== Cell division protein kinase 5 (cdk5), Danio rerio ==

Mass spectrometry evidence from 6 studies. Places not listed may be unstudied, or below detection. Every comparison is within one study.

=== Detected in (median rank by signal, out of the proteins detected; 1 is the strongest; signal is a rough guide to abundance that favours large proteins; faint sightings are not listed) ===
larva [no. 2200 of 6000 (1 study)]
atrium [no. 2500 of 5300 (1 study)]
PAC2 cells [no. 2900 of 6400 (1 study)]
liver [no. 2800 of 5200 (1 study)]
sperm [no. 2600 of 4700 (1 study)]
ventricle [no. 2800 of 5000 (1 study)]
larval trunk [no. 3700 of 5700 (1 study)]